== GLYMA_13G123500 Cupin type-1 domain-containing protein, Glycine max [A0A0R0GMV1] ==

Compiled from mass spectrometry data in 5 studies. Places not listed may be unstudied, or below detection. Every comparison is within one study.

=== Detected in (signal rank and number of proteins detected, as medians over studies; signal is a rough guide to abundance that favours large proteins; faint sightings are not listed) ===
alternative protein food — no. 16 of 4300 (1 study)
soy milk — no. 11 of 160 (1 study)
seed — no. 38 of 1800 (2 studies, 8 to 68)

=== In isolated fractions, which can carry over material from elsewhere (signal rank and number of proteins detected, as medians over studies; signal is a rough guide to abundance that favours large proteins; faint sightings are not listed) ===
seed, protein isolate — no. 6 of 220 (1 study)